Homo sapiens LAMTOR4 (Ragulator complex protein LAMTOR4) (entries 1 to 181 of 362)

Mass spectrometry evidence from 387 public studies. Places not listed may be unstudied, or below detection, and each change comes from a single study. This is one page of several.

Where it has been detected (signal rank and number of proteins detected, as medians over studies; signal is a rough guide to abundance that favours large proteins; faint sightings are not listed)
• microglia [no. 530 of 7200 (1 study)]
• colon goblet cells [no. 520 of 6800 (1 study)]
• melanoma [no. 500 of 4800 (1 study)]
• cultured adipocytes [no. 620 of 6000 (1 study)]
• colon organoids [no. 750 of 7500 (1 study)]
• jejunal enteroids [no. 830 of 6700 (1 study)]
• transplanted colon organoids [no. 700 of 4700 (1 study)]
• hepatocyte-like cells [no. 600 of 3300 (1 study)]
• circulating osteoprogenitor cells [no. 560 of 2900 (1 study)]
• differentiated neurons [no. 680 of 3200 (1 study)]
• iPSC-derived midbrain dopaminergic neurons [no. 1100 of 6800 (2 studies, 960 to 1300)]
• rectal cancer [no. 860 of 4000 (1 study)]
• blastocyst [no. 1100 of 5800 (1 study)]
• skin organoid epidermis [no. 1200 of 7100 (1 study)]
• germinal vesicle oocytes [no. 1200 of 6000 (1 study)]
• SCC-25 cells [no. 890 of 3300 (1 study)]
• middle temporal gyrus [no. 900 of 3200 (1 study)]
• bile duct [no. 1100 of 4600 (1 study)]
• skin tumor [no. 1300 of 6500 (1 study)]
• cardiac organoids [no. 1300 of 6600 (1 study)]
• monocyte-derived macrophages [no. 1200 of 5700 (6 studies, 640 to 3000)]
• sensorimotor cortex [no. 940 of 3200 (1 study)]
• lung adenocarcinoma cells [no. 1400 of 7100 (2 studies, 1300 to 1500)]
• tumor-associated macrophages [no. 1200 of 4700 (2 studies, 580 to 1700)]
• iPSC-derived macrophages [no. 1500 of 7200 (2 studies, 1100 to 1900)]
• carotid atherosclerotic plaque [no. 1200 of 4400 (1 study)]
• IMR-90 cells [no. 1500 of 7500 (1 study)]
• dermal fibroblasts [no. 1400 of 5700 (5 studies, 1200 to 2600)]
• valve interstitial cells [no. 1600 of 7600 (1 study)]
• gingival fibroblasts (Homo sapiens with Human alphaherpesvirus 1) [no. 1300 of 5200 (1 study)]
• HK-2 cells [no. 1300 of 4600 (2 studies, 1200 to 1300)]
• SW1463 cells [no. 1700 of 8600 (1 study)]
• jejunal mucosa [no. 1500 of 6400 (1 study)]
• subcutaneous adipose tissue [no. 1300 of 4800 (2 studies, 1300 to 1400)]
• SK-N-BE(2)-C cells [no. 1300 of 4700 (1 study)]
• peripheral blood AML blasts [no. 1400 of 5500 (1 study)]
• 2-cell embryo [no. 1500 of 6100 (1 study)]
• neuroepithelial stem cells [no. 1100 of 3200 (1 study)]
• hematopoietic stem cells [no. 1200 of 3500 (1 study)]
• colorectal tumor [no. 1800 of 8000 (2 studies, 1600 to 1900)]
• leukemic stem/progenitor cells [no. 1800 of 7800 (1 study)]
• hepatic progenitor cells [no. 1200 of 3400 (1 study)]
• HaCaT cells [no. 1600 of 5800 (2 studies, 740 to 2400)]
• EBC-1 cells [no. 1800 of 7100 (1 study)]
• SK-MEL-2 cells [no. 1900 of 8000 (1 study)]
• HSC-6 cells [no. 1200 of 3200 (1 study)]
• A431 cells [no. 1700 of 6200 (2 studies, 1200 to 2100)]
• jejunal enterocytes [no. 1700 of 6200 (1 study)]
• bone marrow [no. 1400 of 3800 (2 studies, 840 to 1900)]
• BLM cells [no. 2000 of 7700 (1 study)]
• HEL cells [no. 1700 of 5500 (1 study)]
• iPSC-derived astrocytes [no. 1900 of 6900 (3 studies, 1400 to 2100)]
• LGG275 astrocytoma cells [no. 1700 of 5300 (1 study)]
• epithelium overlying fibroblastic foci [no. 1200 of 2500 (1 study)]
• SK-MEL-147 cells [no. 2100 of 8000 (1 study)]
• LPS141 cells [no. 2200 of 8200 (1 study)]
• heart [no. 1600 of 4300 (2 studies, 1400 to 1800)]
• MCF-7 cells [no. 2100 of 7300 (10 studies, middle half 1600 to 2600)]
• mobilized peripheral blood CD34+ cells [no. 2300 of 8300 (1 study)]
• platelets [no. 1500 of 3500 (3 studies, 1400 to 2100)]
• skin-derived mast cells [no. 1600 of 4100 (1 study)]
• KM12C cells [no. 2100 of 6800 (1 study)]
• substantia nigra [no. 1800 of 5200 (1 study)]
• coronary artery endothelial cells [no. 1700 of 4800 (1 study)]
• alveoli [no. 940 of 1400 (1 study)]
• HT-29 cells [no. 2400 of 9100 (3 studies, 1300 to 2500)]
• LS174T cells [no. 2000 of 6000 (1 study)]
• bone marrow leukemic blasts [no. 1200 of 2200 (1 study)]
• EA.hy926 cells [no. 2300 of 7900 (2 studies, 1800 to 2900)]
• THP-1 cells [no. 2000 of 5600 (4 studies, 1200 to 3500)]
• thoracic aorta [no. 2200 of 6800 (1 study)]
• NCI-H2030 cells [no. 2400 of 7900 (1 study)]
• Merkel cell carcinoma xenograft tumor (Homo sapiens with Mus musculus) [no. 2800 of 11000 (1 study)]
• glioblastoma primary cells [no. 1500 of 3200 (1 study)]
• AML blasts [no. 2000 of 5800 (2 studies, 2000 to 2100)]
• intermediate monocytes [no. 1700 of 4100 (1 study)]
• A2780 cells [no. 2400 of 7600 (2 studies, 1700 to 3000)]
• QBI-293 cells [no. 2300 of 7000 (1 study)]
• LNCaP cells [no. 2200 of 6600 (3 studies, 1500 to 4600)]
• HFF-1 cells [no. 2000 of 5400 (3 studies, 1900 to 3600)]
• NCI-H1975 cells [no. 2500 of 7900 (1 study)]
• THP-1 macrophages [no. 1600 of 3100 (3 studies, 750 to 2100)]
• SW620 cells [no. 2300 of 6800 (3 studies, 2200 to 4400)]
• honeycomb cyst airway [no. 1700 of 3500 (1 study)]
• Huh7 cells [no. 2500 of 7500 (4 studies, 1400 to 3600)]
• adipose-derived stem cells [no. 1600 of 3100 (1 study)]
• small airway [no. 1500 of 2600 (1 study)]
• fibroblastic foci [no. 1500 of 2700 (1 study)]
• trophectoderm-like cells [no. 2700 of 8600 (1 study)]
• peripheral blood leukemia cells [no. 2200 of 5600 (3 studies, 1700 to 2500)]
• T24 cells [no. 2300 of 6100 (2 studies, 730 to 3800)]
• U2OS cells [no. 2400 of 6600 (7 studies, 1500 to 5500)]
• induced hepatocytes [no. 2300 of 5900 (1 study)]
• MV4-11 cells [no. 2600 of 7400 (3 studies, 2300 to 4500)]
• HepaRG cells [no. 1500 of 2400 (1 study)]
• MIA PaCa-2 cells [no. 2300 of 6000 (4 studies, 2000 to 3100)]
• SK-OV-3 cells [no. 2100 of 4800 (1 study)]
• ovarian tumor [no. 2800 of 8100 (2 studies, 2000 to 3600)]
• high-grade glioma [no. 2100 of 4600 (1 study)]
• VCaP cells [no. 2400 of 6300 (2 studies, 1600 to 3300)]
• pheochromocytoma cells [no. 1900 of 3600 (1 study)]
• neutrophils [no. 1800 of 3200 (3 studies, 1000 to 1800)]
• HEK293 cells [no. 2700 of 7100 (18 studies, middle half 1900 to 3500)]
• imBMEP-A cells [no. 1900 of 3500 (1 study)]
• KM12SM cells [no. 2600 of 6700 (1 study)]
• LP-1 cells [no. 2900 of 8100 (1 study)]
• breast [no. 2700 of 7300 (1 study)]
• brain organoids (Homo sapiens with Oropouche virus) [no. 2300 of 5200 (1 study)]
• iPSC-derived cardioids [no. 2200 of 4600 (1 study)]
• OPM-2 cells [no. 2900 of 8100 (1 study)]
• perirhinal cortex [no. 2300 of 4900 (1 study)]
• SH-SY5Y cells [no. 2800 of 7500 (7 studies, 2000 to 6500)]
• myospheres [no. 1600 of 2500 (1 study)]
• blood neutrophils [no. 2200 of 4500 (3 studies, 2000 to 2200)]
• vertebra [no. 2500 of 5700 (1 study)]
• induced pluripotent stem cells [no. 2900 of 7800 (5 studies, 1600 to 4300)]
• hESC-derived organoids [no. 2800 of 7200 (1 study)]
• DAOY cells [no. 2800 of 7000 (1 study)]
• prostate cancer cells [no. 3200 of 9600 (1 study)]
• interventricular septum [no. 2500 of 5400 (1 study)]
• diffuse intrinsic pontine glioma cells [no. 1900 of 3300 (1 study)]
• SW480 cells [no. 2900 of 7400 (4 studies, 2000 to 4200)]
• keratinocytes [no. 2100 of 3900 (4 studies, 1400 to 2700)]
• iPSC-derived midbrain progenitor cells [no. 2800 of 6700 (1 study)]
• brown adipocytes [no. 1900 of 3100 (1 study)]
• HEK293T cells [no. 2800 of 6400 (16 studies, middle half 2600 to 3400)]
• HCT116 cells [no. 3000 of 7300 (6 studies, 1600 to 4600)]
• oral squamous cell carcinoma [no. 2400 of 4600 (1 study)]
• myoblasts (Homo sapiens with Zika virus) [no. 2000 of 3300 (1 study)]
• pancreas [no. 2800 of 6300 (2 studies, 1800 to 3800)]
• lung [no. 2400 of 4700 (3 studies, 1200 to 2900)]
• HAP1 cells [no. 3100 of 7600 (5 studies, 2200 to 3500)]
• K562 cells [no. 3000 of 7100 (8 studies, middle half 2800 to 3400)]
• MCF10A cells [no. 3100 of 7400 (3 studies, 3000 to 3400)]
• TT cells [no. 3200 of 8100 (1 study)]
• CD34+ bone marrow cells [no. 2300 of 4100 (1 study)]
• heart left ventricle [no. 3000 of 6800 (2 studies, 2600 to 3400)]
• liver [no. 2500 of 4900 (7 studies, 1300 to 3500)]
• kidney [no. 2000 of 3000 (1 study)]
• HEK293A cells [no. 2400 of 4400 (1 study)]
• Flp-In 293 cells [no. 3200 of 7700 (1 study)]
• DLD-1 cells [no. 3500 of 8900 (3 studies, 3000 to 3900)]
• T cells [no. 2200 of 3400 (2 studies, 1600 to 2700)]
• HepG2 cells [no. 3300 of 7700 (7 studies, 2300 to 5300)]
• myoblasts [no. 2200 of 3400 (1 study)]
• iPSC-derived cardiomyocytes [no. 2900 of 6200 (3 studies, 1500 to 3300)]
• Ishikawa cells [no. 3100 of 6800 (1 study)]
• N/TERT-1 keratinocytes [no. 3100 of 6900 (1 study)]
• liver endothelial cells [no. 3500 of 8400 (1 study)]
• fibroblasts [no. 3300 of 7600 (1 study)]
• iPSC-derived microglia [no. 2600 of 4500 (2 studies, 1000 to 4100)]
• sperm [no. 3100 of 6800 (2 studies, 2500 to 3800)]
• entorhinal cortex [no. 2700 of 4800 (1 study)]
• MEG-01 cells [no. 3300 of 7300 (2 studies, 2900 to 3700)]
• kidney organoids [no. 2500 of 4200 (1 study)]
• CD4+ T cells [no. 3400 of 7700 (2 studies, 1500 to 5300)]
• iPSC-derived endothelial cells [no. 3200 of 6700 (1 study)]
• kidney cortex [no. 3000 of 6200 (1 study)]
• low-density neutrophils [no. 2200 of 3200 (1 study)]
• synovial fibroblasts [no. 3000 of 6000 (1 study)]
• HMEC-1 cells [no. 2300 of 3300 (1 study)]
• PC-3 cells [no. 3200 of 6900 (5 studies, 2300 to 4700)]
• embryoid bodies [no. 2700 of 4700 (1 study)]
• pelvis [no. 2900 of 5400 (1 study)]
• A549-ACE2 cells [no. 2800 of 5100 (1 study)]
• astrocytes [no. 3000 of 5600 (1 study)]
• umbilical vein endothelial cells [no. 3000 of 5900 (3 studies, 2200 to 3300)]
• organotypic epidermis [no. 3300 of 6700 (1 study)]
• A549-ACE2 cells (Homo sapiens with Severe acute respiratory syndrome coronavirus 2) [no. 2900 of 5200 (1 study)]
• vertebra bone marrow [no. 3000 of 5400 (1 study)]
• AC16 cells [no. 3200 of 6500 (2 studies, 2600 to 3900)]
• 22Rv1 cells [no. 3300 of 6700 (3 studies, 1500 to 4800)]
• brain [no. 3000 of 5700 (2 studies, 2800 to 3300)]
• U-87 MG cells [no. 3600 of 7900 (2 studies, 2700 to 4400)]
• intestinal organoid monolayers (Homo sapiens with microbial community) [no. 3200 of 6300 (1 study)]
• RKO cells [no. 3000 of 5200 (3 studies, 1600 to 4600)]
• ChiPS4 cells [no. 2600 of 3900 (1 study)]
• PSN1 cells [no. 3900 of 8900 (1 study)]
• bone marrow plasma cells [no. 2900 of 4900 (2 studies, 1900 to 3900)]
• cancer cell lines [no. 3500 of 7300 (1 study)]
• cerebral organoids [no. 3600 of 7500 (3 studies, 2400 to 3700)]